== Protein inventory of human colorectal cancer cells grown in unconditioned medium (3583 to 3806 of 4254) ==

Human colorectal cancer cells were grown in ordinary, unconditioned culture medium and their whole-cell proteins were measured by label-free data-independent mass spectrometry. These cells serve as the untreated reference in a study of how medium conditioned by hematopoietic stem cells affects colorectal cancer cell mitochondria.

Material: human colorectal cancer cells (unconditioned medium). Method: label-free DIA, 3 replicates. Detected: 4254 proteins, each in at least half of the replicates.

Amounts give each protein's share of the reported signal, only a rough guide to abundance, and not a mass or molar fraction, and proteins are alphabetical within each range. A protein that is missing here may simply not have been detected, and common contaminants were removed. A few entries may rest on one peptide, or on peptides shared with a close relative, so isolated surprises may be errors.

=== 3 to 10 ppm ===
Gene name	Description
ABCB10	ATP-binding cassette sub-family B member 10, mitochondrial
ABI1	Abl interactor 1
ACTR10	Actin-related protein 10
ACTR5	Actin-related protein 5
ACYP2	Acylphosphatase-2
ADAM15	Disintegrin and metalloproteinase domain-containing protein 15
AHI-1	Ahi-1 isoform I
AIG1	Androgen-induced gene 1 protein
AKAP13	A-kinase anchor protein 13
AKAP17A	A-kinase anchor protein 17A
AKAP8L	A-kinase anchor protein 8-like
ALG9	Alpha-1,2-mannosyltransferase ALG9
AMFR	E3 ubiquitin-protein ligase AMFR
ANKRD10	Ankyrin repeat domain-containing protein 10
ARL15	ADP-ribosylation factor-like protein 15
ASF1A	Histone chaperone ASF1A
ATF2	Cyclic AMP-dependent transcription factor ATF-2
ATG5	Autophagy protein 5
ATG7	Ubiquitin-like modifier-activating enzyme ATG7
ATP6AP1	V-type proton ATPase subunit S1
ATPAF1	ATP synthase mitochondrial F1 complex assembly factor 1
AURKB	Aurora kinase B
B3KM90	cDNA FLJ10529 fis, clone NT2RP2000965, highly similar to Targeting protein for Xklp2
B4E1G9	cDNA FLJ57476
BABAM2	BRISC and BRCA1-A complex member 2
BCL2L13	Bcl-2-like protein 13
BICD2	Protein bicaudal D homolog 2
BIRC6	Dual E2 ubiquitin-conjugating enzyme/E3 ubiquitin-protein ligase BIRC6
BOD1L1	Biorientation of chromosomes in cell division protein 1-like 1
BPNT2	Golgi-resident adenosine 3',5'-bisphosphate 3'-phosphatase
CALB1/CALB2	Calbindin
CAMSAP3	Calmodulin-regulated spectrin-associated protein 3
CASP8	Caspase-8
CC2D1B	Coiled-coil and C2 domain-containing protein 1B
CCDC137	Coiled-coil domain-containing protein 137
CCDC43	Coiled-coil domain-containing protein 43
CD276	CD276 antigen
CD81	CD81 antigen
CDC42EP4	Cdc42 effector protein 4
CDK8/CDK19	Cyclin-dependent kinase 8
CDKN2AIPNL	CDKN2AIP N-terminal-like protein
CEMIP2	Cell surface hyaluronidase CEMIP2
CEP170B	Centrosomal protein of 170 kDa protein B
CHAF1A	Chromatin assembly factor 1 subunit A
CHAF1B	Chromatin assembly factor 1 subunit B
CLU	Clusterin
CNOT9	CCR4-NOT transcription complex subunit 9
COG1	Conserved oligomeric Golgi complex subunit 1
COQ3	Ubiquinone biosynthesis O-methyltransferase, mitochondrial
CREBBP	CREB-binding protein
CTCF	Transcriptional repressor CTCF
CYBC1	Essential for reactive oxygen species protein
DAXX	Death domain-associated protein 6
DDX28	Probable ATP-dependent RNA helicase DDX28
DHRS1	Dehydrogenase/reductase SDR family member 1
DHX32	Putative pre-mRNA-splicing factor ATP-dependent RNA helicase DHX32
DHX57	Putative ATP-dependent RNA helicase DHX57
DKFZp686G01261	Uncharacterized protein DKFZp686G01261
DKFZp761H087	Uncharacterized protein DKFZp761H087
DTNBP1	Dysbindin
EED	Polycomb protein EED
EGFL7	Epidermal growth factor-like protein 7
EIF4G3	Eukaryotic translation initiation factor 4 gamma 3
ELOVL7	Very long chain fatty acid elongase 7
EPB41	Erythrocyte membrane protein band 4.1
EPHX2	Bifunctional epoxide hydrolase 2
EXOC2	Exocyst complex component 2
EXOC6	Exocyst complex component 6
EYA3	Protein phosphatase EYA3
FAM107B	Family with sequence similarity 107 member B
FAM91A1	Protein FAM91A1
FKBP15	FK506-binding protein 15
FRYL	Protein furry homolog-like
FUT8	Alpha-(1,6)-fucosyltransferase
GEMIN7	Gem-associated protein 7
GFER	FAD-linked sulfhydryl oxidase ALR
GHDC	GH3 domain-containing protein
GNPNAT1	Glucosamine 6-phosphate N-acetyltransferase
GOLIM4	Golgi integral membrane protein 4
GOSR1	Golgi SNAP receptor complex member 1
GPALPP1	GPALPP motifs-containing protein 1
GTF2H3	General transcription factor IIH subunit 3
GTPBP1	GTP-binding protein 1
H4C1	Histone H4
HDDC3	Guanosine-3',5'-bis(diphosphate) 3'-pyrophosphohydrolase MESH1
HSD17B7	3-keto-steroid reductase/17-beta-hydroxysteroid dehydrogenase 7
HSD17B8	(3R)-3-hydroxyacyl-CoA dehydrogenase
HSPG2	Basement membrane-specific heparan sulfate proteoglycan core protein
INTS12	Integrator complex subunit 12
INTS6	Integrator complex subunit 6
IPO8	Importin-8
ITCH	E3 ubiquitin-protein ligase Itchy homolog
JTB	Protein JTB
KDM5C	Lysine-specific demethylase 5C
KHDC4	KH homology domain-containing protein 4
LDAH	Lipid droplet-associated hydrolase
LONP2	Lon protease homolog 2, peroxisomal
LRCH3	DISP complex protein LRCH3
LRRC42	Leucine-rich repeat-containing protein 42
LRRC8E	Volume-regulated anion channel subunit LRRC8E
LRWD1	Leucine-rich repeat and WD repeat-containing protein 1
MAPRE2	Microtubule-associated protein RP/EB family member 2
MBIP	MAP3K12 binding inhibitory protein 1, isoform CRA_b
MED23	Mediator of RNA polymerase II transcription subunit 23
MED27	Mediator of RNA polymerase II transcription subunit 27
MEPCE	7SK snRNA methylphosphate capping enzyme
MIA2	Melanoma inhibitory activity protein 2
MICB	MHC class I polypeptide-related sequence B
MICU2	Calcium uptake protein 2, mitochondrial
MKLN1	Muskelin
MLST8	Target of rapamycin complex subunit LST8
MMP24OS	Protein MMP24OS
MPV17L2	Mpv17-like protein 2
MRPL14	Large ribosomal subunit protein uL14m
MT1F	Metallothionein-1F
MYO9B	Unconventional myosin-IXb
NAA30	N-alpha-acetyltransferase 30
NAT14	Probable N-acetyltransferase 14
NEBL	Nebulette
NEDD1	Protein NEDD1
NEIL2	Endonuclease 8-like 2
NHERF2	Na(+)/H(+) exchange regulatory cofactor NHE-RF2
NHSL3	NHS-like protein 3
NOA1	Nitric oxide-associated protein 1
NPC1	NPC intracellular cholesterol transporter 1
NUB1	NEDD8 ultimate buster 1
NUBPL	Iron-sulfur cluster transfer protein NUBPL
OPLAH	5-oxoprolinase
ORC3	Origin recognition complex subunit 3
OS9	Protein OS-9
OSBPL10	Oxysterol-binding protein-related protein 10
PAK1IP1	p21-activated protein kinase-interacting protein 1
PALM2AKAP2	PALM2-AKAP2 fusion protein
PARD3	Partitioning defective 3 homolog
PDLIM2	PDZ and LIM domain protein 2
PHF3	PHD finger protein 3
PI4KA	Phosphatidylinositol 4-kinase alpha
PIP4K2A	Phosphatidylinositol 5-phosphate 4-kinase type-2 alpha
PLCG1	1-phosphatidylinositol 4,5-bisphosphate phosphodiesterase gamma-1
PLCG2	1-phosphatidylinositol 4,5-bisphosphate phosphodiesterase gamma-2
PLK1	Serine/threonine-protein kinase PLK1
POLD2	DNA polymerase delta subunit 2
POLR1F	DNA-directed RNA polymerase I subunit RPA43
POLR3D	DNA-directed RNA polymerase III subunit RPC4
PPP1R18	Phostensin
PPP1R21	Protein phosphatase 1 regulatory subunit 21
PRKAG1	5'-AMP-activated protein kinase subunit gamma-1
PSMB1	Proteasome subunit beta type-1
PTPMT1	Phosphatidylglycerophosphatase and protein-tyrosine phosphatase 1
PTTG1IP	Pituitary tumor-transforming gene 1 protein-interacting protein
RAB5A	Ras-related protein Rab-5A
REPIN1	DNA-binding protein REPIN1
RHOT2	Mitochondrial Rho GTPase 2
RIF1	Telomere-associated protein RIF1
RIN1	Ras and Rab interactor 1
RNF214	RING finger protein 214
RNF5	E3 ubiquitin-protein ligase RNF5
ROCK1	Rho-associated protein kinase 1
RSF1	Remodeling and spacing factor 1
SAAL1	Protein SAAL1
SBNO1	Protein strawberry notch homolog 1
SCAF11	Protein SCAF11
SEMA6B	Semaphorin-6B
SLC16A7	Monocarboxylate transporter 2
SLFN5	Schlafen family member 5
SMC5	Structural maintenance of chromosomes protein 5
SOWAHC	Ankyrin repeat domain-containing protein SOWAHC
SPAG7	Sperm-associated antigen 7
SSBP4	Single stranded DNA binding protein 4
STAM2	Signal transducing adapter molecule 2
STAT2	Signal transducer and activator of transcription 2
STX10	Syntaxin-10
STX18	Syntaxin-18
SUGP1	SURP and G-patch domain-containing protein 1
SUZ12	Polycomb protein SUZ12
SYNGR3	Synaptogyrin-3
TAF5	Transcription initiation factor TFIID subunit 5
TBC1D22A	TBC1 domain family member 22A
TBC1D23	TBC1 domain family member 23
TEX10	Testis-expressed protein 10
THYN1	Thymocyte nuclear protein 1
TJP2	Tight junction protein 2
TMEM106B	Transmembrane protein 106B
TMEM179B	Transmembrane protein 179B
TMEM30A	Cell cycle control protein 50A
TMEM65	Transmembrane protein 65
TOE1	Target of EGR1 protein 1
TRADD	Tumor necrosis factor receptor type 1-associated DEATH domain protein
TRIAP1	TP53-regulated inhibitor of apoptosis 1
TRIP4	Activating signal cointegrator 1
TRMT61A	tRNA (adenine(58)-N(1))-methyltransferase catalytic subunit TRMT61A
TSEN15	tRNA-splicing endonuclease subunit Sen15
TSPO	Translocator protein
TTI1	TELO2-interacting protein 1 homolog
TTI2	TELO2-interacting protein 2
UBE2E2	Ubiquitin-conjugating enzyme E2 E2
UBR1	E3 ubiquitin-protein ligase UBR1
UBR2	E3 ubiquitin-protein ligase UBR2
UBR5	E3 ubiquitin-protein ligase UBR5
UNC119B	Protein unc-119 homolog B
UPF3B	Regulator of nonsense transcripts 3B
URB1	Nucleolar pre-ribosomal-associated protein 1
URI1	Unconventional prefoldin RPB5 interactor 1
USP16	Ubiquitin carboxyl-terminal hydrolase 16
USP47	Ubiquitin carboxyl-terminal hydrolase 47
USP48	Ubiquitin carboxyl-terminal hydrolase 48
V9H061	Unnamed HERV-H protein
VIRMA	Protein virilizer homolog
VPS26B	Vacuolar protein sorting-associated protein 26B
VPS26C	Vacuolar protein sorting-associated protein 26C
VPS33A	Vacuolar protein sorting-associated protein 33A
VPS37A	Vacuolar protein sorting-associated protein 37A
VPS51	Vacuolar protein sorting-associated protein 51 homolog
VPS53	VPS53 subunit of GARP complex
VTI1B	Vesicle transport through interaction with t-SNAREs homolog 1B
WAPL	Wings apart-like protein homolog
WASHC2C/WASHC2A	WASH complex subunit 2C
WIPF2	WAS/WASL-interacting protein family member 2
ZBTB7A	Zinc finger and BTB domain-containing protein 7A
ZC3HAV1L	Zinc finger CCCH-type antiviral protein 1-like
ZDHHC5	Palmitoyltransferase ZDHHC5
ZMYND8	MYND-type zinc finger-containing chromatin reader ZMYND8
ZNF592	Zinc finger protein 592
ZNF687	Zinc finger protein 687